N(4)-acetylcytidine amidohydrolase (yqfB) in Escherichia coli

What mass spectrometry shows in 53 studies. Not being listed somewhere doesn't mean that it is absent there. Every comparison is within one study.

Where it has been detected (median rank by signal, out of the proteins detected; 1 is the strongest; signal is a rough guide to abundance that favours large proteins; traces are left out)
- cultured cells (Escherichia coli with Escherichia phage hildybeyeler); no. 910 of 2400 (1 study)
- cultured cells; no. 930 of 1900 (48 studies, middle half 720 to 1100)
- biofilm; no. 1000 of 2100 (2 studies, 830 to 1200)
- cultured cells (Escherichia coli with Escherichia virus T7); no. 1500 of 2700 (1 study)

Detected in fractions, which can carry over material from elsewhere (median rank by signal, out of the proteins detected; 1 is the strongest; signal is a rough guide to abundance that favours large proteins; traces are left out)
- cultured cells, insoluble fraction; no. 520 of 2200 (1 study)
- cultured cells, soluble fraction; no. 600 of 2100 (1 study)

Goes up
- Escherichia coli K12 cells recovered from titanium discs after 24 h; nanopillar surface NW-850-5 vs smooth titanium control surface: 1.5x (n=3)
- Escherichia coli K-12 DH5α cells grown in M9LB medium; early stationary phase vs exponential phase: 1.5x (n=3)
- Escherichia coli K-12 MG1655 cells grown in Gutnick minimal medium and nitrogen-starved for 24 h; sdsR deletion vs wild type: 1.3x (n=3)

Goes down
- uropathogenic Escherichia coli CFT073 cells grown in MOPS glucose minimal medium; fur ryhB double deletion vs wild type, anaerobic growth: 7.9x (n=3)
- uropathogenic Escherichia coli CFT073 cells grown in MOPS glucose minimal medium; fur ryhB double deletion vs wild type, aerobic growth: 3.8x (n=3)
- uropathogenic Escherichia coli CFT073 cells grown in MOPS glucose minimal medium; aerobic vs anaerobic growth, wild type: 2.1x (n=3)
- Escherichia coli K-12 MG1655 cells grown in MOPS glucose minimal medium; aerobic vs anaerobic growth, wild type: 2.3x (n=3)
- Escherichia coli K-12 cells growing in LB; 90 min outgrowth vs stationary phase (0 min): 3.7x (n=2)